Cavia porcellus SURF4, Uncharacterized protein [A0A286XVM4]

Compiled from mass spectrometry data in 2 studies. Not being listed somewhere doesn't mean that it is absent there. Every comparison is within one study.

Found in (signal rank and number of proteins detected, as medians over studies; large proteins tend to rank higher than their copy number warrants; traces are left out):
sclera — rank 1500 of 6100 (1 study)
retina — rank 3200 of 6600 (1 study)
choroid — rank 3700 of 6700 (1 study)

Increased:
left ventricle free wall of guinea pig hearts; aortic constriction plus isoproterenol heart failure vs sham control: 1.5x (n=4)